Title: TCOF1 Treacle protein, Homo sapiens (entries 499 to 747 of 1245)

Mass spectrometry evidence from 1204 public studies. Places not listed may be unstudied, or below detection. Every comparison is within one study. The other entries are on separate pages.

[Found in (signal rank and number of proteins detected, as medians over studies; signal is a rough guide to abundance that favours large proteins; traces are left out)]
- NB4 cells	rank 1600 of 4900 (2 studies, 800 to 2400)
- iPSC-derived dopaminergic neurons	rank 2200 of 8800 (1 study)
- Hs 766T cells	rank 1100 of 2400 (2 studies, 990 to 1300)
- PEER cells	rank 1300 of 3400 (1 study)
- dermal fibroblasts	rank 1700 of 5700 (7 studies, 940 to 3200)
- HSB-2 cells	rank 1300 of 3300 (1 study)
- blastocyst	rank 1800 of 5800 (1 study)
- CCRF-CEM cells	rank 1400 of 3600 (1 study)
- HPB-ALL cells	rank 1300 of 3200 (1 study)
- BT40 cells	rank 1600 of 4600 (1 study)
- medulloblastoma tumor	rank 2100 of 8300 (1 study)
- alveoli	rank 880 of 1400 (1 study)
- colorectal adenoma	rank 1700 of 5200 (2 studies, 1300 to 2000)
- breast	rank 1900 of 6600 (2 studies, 360 to 3400)
- CFPAC-1 cells	rank 1100 of 2200 (2 studies)
- CD34+ bone marrow cells	rank 1500 of 4100 (1 study)
- oocytes	rank 1000 of 1900 (1 study)
- enteroids	rank 1900 of 6300 (1 study)
- cerebral organoids	rank 1900 of 6100 (7 studies, 1200 to 2200)
- aortic endothelial cells	rank 1900 of 6100 (2 studies, 1100 to 2600)
- kidney organoids	rank 1500 of 3800 (2 studies, 1400 to 1600)
- iPSC-derived midbrain progenitor cells	rank 2000 of 6700 (1 study)
- brain microvascular endothelial cells	rank 1700 of 4900 (5 studies, 1600 to 2200)
- colon organoids	rank 1400 of 3300 (3 studies, 1200 to 1700)
- HCA2 fibroblasts	rank 1100 of 2000 (1 study)
- astrocytes (Homo sapiens with Human immunodeficiency virus 1 with Severe acute respiratory syndrome coronavirus 2)	rank 1800 of 5600 (1 study)
- tonsil	rank 1500 of 3600 (2 studies, 1300 to 1600)
- astrocytes	rank 1500 of 4000 (2 studies, 1300 to 1800)
- iPSC-derived cortical neurons	rank 1800 of 5500 (2 studies, 1200 to 2500)
- CaOV3 cells	rank 1700 of 5000 (1 study)
- H1944 cells	rank 1300 of 2700 (1 study)
- adrenal gland	rank 2100 of 6900 (2 studies, 1900 to 2200)
- limbal epithelial stem cells	rank 1600 of 4100 (1 study)
- bronchial epithelial cells (Homo sapiens with Severe acute respiratory syndrome-related coronavirus)	rank 1800 of 5400 (1 study)
- MNT-1 cells	rank 1900 of 5800 (2 studies, 1700 to 2100)
- BE(2)-C cells	rank 1800 of 5400 (2 studies, 1800 to 1900)
- Caki-1 cells	rank 1300 of 2800 (2 studies, 1200 to 1500)
- UPMD2 cells	rank 1400 of 3200 (1 study)
- iPSC-derived macrophages	rank 1800 of 5300 (3 studies, 1600 to 2700)
- LX-2 cells	rank 2200 of 7300 (2 studies, 2100 to 2300)
- bronchial epithelial cells (Homo sapiens with Severe acute respiratory syndrome coronavirus 2)	rank 1900 of 5400 (1 study)
- C3A cells	rank 1500 of 3400 (1 study)
- IMR-32 cells	rank 1400 of 3200 (1 study)
- MKN45 cells	rank 1300 of 2400 (1 study)
- SUP-T1 cells	rank 1300 of 2700 (2 studies, 1100 to 1500)
- liver metastasis	rank 2200 of 7000 (1 study)
- kidney endothelial cells	rank 2400 of 8500 (1 study)
- ALL-SIL cells	rank 1500 of 3300 (1 study)
- NCI-H1650 cells	rank 1500 of 3300 (1 study)
- SGBS preadipocytes	rank 1300 of 2600 (1 study)
- brain endothelial cells	rank 2400 of 8500 (1 study)
- pelvis bone marrow	rank 2000 of 5500 (1 study)
- lung endothelial cells	rank 2500 of 8500 (1 study)
- iPSC-derived podocytes	rank 1600 of 3400 (1 study)
- Ewing sarcoma cells	rank 2300 of 7300 (1 study)
- head and neck squamous cell carcinoma tumor	rank 2600 of 9200 (1 study)
- gastric tumor tissue immune cells	rank 1100 of 1600 (1 study)
- epidermis	rank 1300 of 2400 (2 studies, 1300 to 1400)
- HUVEC	rank 2200 of 6500 (5 studies, 980 to 2900)
- HFE145 cells	rank 1300 of 2400 (1 study)
- CD4+ CAR-T cells	rank 2000 of 5100 (1 study)
- cardiac microtissue	rank 1600 of 3300 (1 study)
- myotubes	rank 1900 of 4800 (1 study)
- MUTZ-3 cells	rank 1800 of 4200 (1 study)
- hTERT RPE-1 cells	rank 2400 of 7100 (3 studies, 240 to 2700)
- CHP-212 cells	rank 1200 of 1900 (1 study)
- THP-1 cells (Homo sapiens with Mycobacterium marinum)	rank 1600 of 3100 (1 study)
- glioblastoma cells	rank 2300 of 6400 (5 studies, 170 to 3300)
- olfactory mucosa	rank 1600 of 3300 (1 study)
- cardiac endothelial cells	rank 2600 of 8400 (1 study)
- Huh-7 Lunet cells	rank 1500 of 2700 (1 study)
- kidney tubules	rank 2000 of 5000 (1 study)
- bone marrow mesenchymal stromal cells	rank 2200 of 5800 (1 study)
- triple-negative breast cancer cells	rank 1400 of 2300 (1 study)
- coronary artery endothelial cells	rank 2000 of 4800 (2 studies, 1800 to 2200)
- ventricular zone	rank 1500 of 2600 (1 study)
- SK-MEL-239 cells	rank 2000 of 4700 (1 study)
- HepaRG cells	rank 1400 of 2200 (1 study)
- stem cell-derived cardiomyocyte aggregates	rank 1800 of 4000 (1 study)
- ECRF24 cells	rank 1700 of 3300 (1 study)
- keratinocytes	rank 1900 of 4200 (5 studies, 760 to 2700)
- neuroepithelial stem cells	rank 1700 of 3200 (1 study)
- endometrium	rank 1800 of 4000 (1 study)
- liver endothelial cells	rank 2700 of 8400 (1 study)
- B-ALL cells	rank 1200 of 1800 (1 study)
- HFF-1 cells (Homo sapiens with Monkeypox virus)	rank 1600 of 3000 (1 study)
- NCI-H292 cells	rank 1300 of 2000 (1 study)
- skin fibroblasts	rank 1800 of 3900 (6 studies, 910 to 2700)
- cerebral cortex	rank 2300 of 6200 (2 studies, 2000 to 2600)
- cortical neurons	rank 1400 of 2200 (1 study)
- HBLAK cells	rank 1500 of 2400 (1 study)
- granulosa cells	rank 2200 of 5200 (2 studies, 2100 to 2200)
- vertebra bone marrow	rank 2200 of 5400 (1 study)
- blood outgrowth endothelial cells	rank 2800 of 8300 (1 study)
- CD8+ T cell clones	rank 1600 of 2800 (1 study)
- exocrine pancreas parenchyma	rank 2300 of 5900 (1 study)
- endothelial colony forming cells	rank 2800 of 8300 (1 study)
- differentiated neural progenitor cells	rank 2400 of 5900 (1 study)
- cortical plate	rank 1600 of 2600 (1 study)
- prostate	rank 1600 of 2500 (3 studies, 1300 to 2400)
- SK-N-BE(2)-C cells	rank 2100 of 4700 (1 study)
- RPE1 cells	rank 1900 of 3800 (4 studies, 1200 to 2400)
- PC-3 and PC-3M cells	rank 1600 of 2600 (1 study)
- SNU-387 cells	rank 2500 of 6300 (2 studies, 2400 to 2600)
- lung tumor	rank 2100 of 4700 (5 studies, 1500 to 4500)
- hepatic stellate cells	rank 2500 of 6400 (1 study)
- coronary artery smooth muscle cells	rank 1900 of 3600 (2 studies, 1800 to 1900)
- dorsolateral prefrontal cortex	rank 1700 of 2800 (1 study)
- HK-2 cells	rank 2100 of 4600 (2 studies, 1800 to 2400)
- BJ fibroblasts	rank 1600 of 2500 (1 study)
- epithelial cells	rank 1700 of 2900 (1 study)
- cardiac organoids	rank 2300 of 5200 (2 studies, 2100 to 2500)
- CA1 region of hippocampus	rank 2300 of 5300 (1 study)
- MKN cells	rank 1500 of 2200 (1 study)
- SK-HEP-1 cells	rank 2000 of 3600 (1 study)
- brown adipocytes	rank 1800 of 3100 (1 study)
- cortical organoids	rank 2300 of 4900 (3 studies, 1800 to 3300)
- endothelial cells	rank 2200 of 4300 (1 study)
- entorhinal cortex	rank 2300 of 4800 (1 study)
- oral squamous cell carcinoma	rank 2300 of 4600 (1 study)
- LN-229 cells	rank 1800 of 2900 (1 study)
- CHLA-266 cells	rank 1800 of 2700 (1 study)
- lung	rank 2000 of 3400 (7 studies, 680 to 2900)
- epidermis of skin equivalent	rank 2000 of 3700 (1 study)
- iPSC-derived endothelial cells	rank 2800 of 6700 (1 study)
- placental villi (Homo sapiens with Zika virus)	rank 1900 of 3200 (1 study)
- KGN cells	rank 2200 of 4100 (3 studies, 1600 to 2300)
- LGG275 astrocytoma cells	rank 2500 of 5300 (1 study)
- placental villi	rank 1900 of 3200 (1 study)
- skin	rank 2300 of 4700 (5 studies, 1300 to 2900)
- monocyte-derived macrophages	rank 2600 of 5800 (5 studies, 1700 to 3600)
- hippocampus	rank 2500 of 5300 (1 study)
- cytotrophoblast progenitor cells	rank 1900 of 2900 (1 study)
- RERF-LC-KJ cells	rank 2000 of 3300 (1 study)
- skin-derived mast cells	rank 2200 of 4100 (1 study)
- colon submucosa/wall	rank 1900 of 3000 (1 study)
- frontal lobe	rank 1900 of 2900 (1 study)
- differentiated neurons	rank 2000 of 3200 (1 study)
- fibroblastic foci	rank 1900 of 2700 (1 study)
- hepatocytes	rank 2600 of 5200 (2 studies, 2300 to 2900)
- skull bone marrow	rank 2400 of 4300 (1 study)
- myoblasts (Homo sapiens with Zika virus)	rank 2100 of 3300 (1 study)
- macrophages	rank 2300 of 3900 (1 study)
- pancreatic tumor epithelium	rank 2100 of 3200 (1 study)
- OMM2.3 cells	rank 2100 of 3300 (1 study)
- microglia	rank 3100 of 7200 (1 study)
- pancreatic stroma	rank 2800 of 5300 (1 study)
- myoblasts	rank 2200 of 3400 (1 study)
- low-density neutrophils	rank 2100 of 3100 (1 study)
- glioblastoma tumor	rank 2200 of 3100 (1 study)
- lung microvascular endothelial cells	rank 2600 of 4600 (1 study)
- kidney	rank 2600 of 4500 (3 studies, 1700 to 4200)
- brain	rank 2900 of 5700 (2 studies, 2600 to 3300)
- craniopharyngioma	rank 2400 of 3600 (1 study)
- articular chondrocytes	rank 3400 of 7200 (1 study)
- anterior lens capsule	rank 2900 of 5500 (1 study)
- transplanted colon organoids	rank 2700 of 4700 (1 study)
- intestinal epithelial cell monolayers	rank 2900 of 5500 (1 study)
- urinary bladder	rank 2700 of 4600 (1 study)
- thyroid gland	rank 2600 of 4100 (2 studies)
- colon mucosa	rank 2700 of 4600 (2 studies, 2100 to 3400)
- HFFF-TERT fibroblasts (Homo sapiens with human cytomegalovirus)	rank 3100 of 5800 (1 study)
- intestinal organoid monolayers (Homo sapiens with microbial community)	rank 3200 of 6300 (1 study)
- HCC1937 cells	rank 2700 of 4100 (1 study)
- interventricular septum	rank 3100 of 5400 (1 study)
- dental pulp stem cells	rank 2800 of 4400 (1 study)
- liver	rank 3100 of 5200 (8 studies, middle half 2900 to 3200)
- pelvis	rank 3200 of 5400 (1 study)
- patient-derived glioblastoma cells	rank 2800 of 4100 (1 study)
- liver spheroids	rank 3400 of 5900 (1 study)
- primary hepatocytes	rank 3300 of 5400 (2 studies, 3100 to 3400)
- iPSC-derived midbrain dopaminergic neurons	rank 3700 of 6800 (2 studies, 3400 to 4000)
- colon goblet cells	rank 3700 of 6800 (1 study)
- gingival fibroblasts (Homo sapiens with Human alphaherpesvirus 1)	rank 3300 of 5200 (1 study)
- jejunal enteroids	rank 3800 of 6700 (1 study)
- hippocampal graft (Homo sapiens with Mus musculus)	rank 4100 of 7600 (1 study)
- white matter	rank 4000 of 6900 (1 study)
- right atrium	rank 3500 of 5300 (1 study)
- blood neutrophils	rank 3400 of 5000 (1 study)
- thoracic aorta	rank 4000 of 6800 (1 study)
- skin organoid epidermis	rank 4100 of 7100 (1 study)
- jejunal enterocytes	rank 3900 of 6200 (1 study)
- left atrium	rank 3700 of 5300 (1 study)
- cultured adipocytes	rank 3900 of 6000 (1 study)
- vertebra	rank 3900 of 5700 (1 study)
- organotypic epidermis	rank 4400 of 6700 (1 study)
- placenta barrier model	rank 4800 of 7000 (1 study)

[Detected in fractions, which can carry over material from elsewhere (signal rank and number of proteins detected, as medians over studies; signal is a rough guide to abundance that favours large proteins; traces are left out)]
- Huh7 cells, nucleus	rank 14 of 4200 (1 study)
- Huh7 cells, cytoplasm	rank 30 of 5700 (1 study)
- HCT116 cells, nucleoli	rank 22 of 970 (1 study)
- K562 cells, NP-40-soluble fraction	rank 93 of 5400 (1 study)
- KU812 cells, RNA-binding proteome	rank 50 of 1400 (1 study)
- HAP1 cells, nucleus	rank 67 of 2400 (1 study)
- MDA-MB-231 cells, perchloric acid-soluble fraction	rank 37 of 540 (1 study)
- fibroblasts, nucleus (Homo sapiens with Murine respirovirus)	rank 140 of 6600 (1 study)
- lung cancer cell lines, culture medium	rank 120 of 4100 (1 study)
- fibroblasts, nucleus	rank 150 of 6600 (1 study)
- Jurkat cells, nucleus	rank 83 of 1900 (1 study)
- HEK293 cells, chromatin	rank 130 of 4500 (1 study)
- colorectal cancer cell lines, culture medium	rank 130 of 4100 (1 study)
- HEK293 cells, nucleoplasm	rank 160 of 3700 (2 studies, 140 to 180)
- cancer-associated fibroblasts, culture medium	rank 170 of 4100 (1 study)
- KM12L4a cells, culture medium	rank 140 of 2700 (1 study)
- PC-3 cells, membranes	rank 200 of 4600 (1 study)
- KBM-7 cells, chromatin	rank 180 of 3200 (1 study)
- HF-TERT fibroblasts, cell surface (Homo sapiens with human cytomegalovirus)	rank 130 of 1700 (1 study)
- SH-SY5Y cells, cell surface	rank 180 of 2300 (1 study)
- plasma cells, cell surface	rank 230 of 3500 (1 study)
- U2OS cells, SDS-insoluble fraction	rank 130 of 1000 (1 study)
- HEK293F cells, nucleus	rank 310 of 5100 (1 study)
- REH cells, nucleus	rank 170 of 1400 (1 study)
- coronary artery endothelial cells, nucleus	rank 160 of 1200 (1 study)
- T-47D cells, extracellular vesicles	rank 130 of 690 (1 study)
- SU-DHL-5 cells, chromatin	rank 300 of 3400 (1 study)
- foreskin fibroblasts, nucleus	rank 350 of 4500 (1 study)
- HBEC34-KT cells, culture medium	rank 400 of 5000 (1 study)
- pancreatic cancer cell lines, culture medium	rank 310 of 2900 (2 studies, 100 to 520)
- RPE1 cells, chromatin	rank 400 of 4600 (1 study)
- HEK293T cells, polyG inclusions	rank 150 of 520 (1 study)
- JEG-3 cells, extracellular vesicles	rank 260 of 1600 (1 study)
- BEAS-2B cells, nucleus	rank 400 of 3600 (1 study)
- HEK293 cells, soluble fraction	rank 450 of 4300 (1 study)
- PANC-1 cells, culture medium	rank 370 of 2800 (1 study)
- Huh7 cells, culture medium	rank 260 of 1400 (1 study)
- U2OS cells, nucleus	rank 350 of 2300 (2 studies, 330 to 380)
- MIA PaCa-2 cells, culture medium	rank 370 of 2600 (2 studies, 350 to 390)
- HEK293T cells, microsomes	rank 630 of 6400 (1 study)
- breast cancer bone metastatic cells, Dact1 condensates	rank 260 of 1100 (1 study)
- HEK293 cells, nucleus	rank 280 of 1200 (1 study)
- HEK293 cells, culture medium	rank 410 of 2500 (1 study)
- hippocampus, lysis buffer extract	rank 570 of 4300 (1 study)
- U2OS cells, microtubule-enriched residue	rank 480 of 2800 (1 study)
- BxPC-3 cells, culture medium	rank 470 of 2600 (1 study)
- HD-MB03 cells, nucleus	rank 440 of 2200 (1 study)
- MDA-MB-231 cells, nucleus	rank 660 of 4600 (1 study)
- RPMI 8226 cells, cell surface	rank 500 of 2600 (2 studies, 360 to 640)
- naive pluripotent stem cells, chromatin	rank 740 of 5600 (1 study)
- ARH-77 cells, cell surface	rank 490 of 2500 (1 study)
- SUP-B15 cells, cell surface	rank 480 of 2300 (1 study)
- HEK293T cells, extracellular vesicles	rank 660 of 4200 (1 study)
- HEK293 cells, polysome fractions 11-20	rank 500 of 2300 (1 study)
- JEG-3 cells, extracellular vesicles (Homo sapiens with Zika virus)	rank 420 of 1600 (1 study)
- L363 cells, cell surface	rank 570 of 3000 (1 study)
- HCT116 cells, nucleus	rank 590 of 3100 (4 studies, 460 to 730)
- A549 cells, nucleus	rank 440 of 1500 (1 study)
- AMO-1 cells, cell surface	rank 620 of 3000 (2 studies, 610 to 640)
- RPE1 cells, DNA-protein cross-links	rank 560 of 2200 (1 study)
- HEK293 cells, exported nanoparticle-condensate complexes	rank 620 of 2500 (1 study)
- MEG-01 cells, secretome	rank 590 of 2300 (1 study)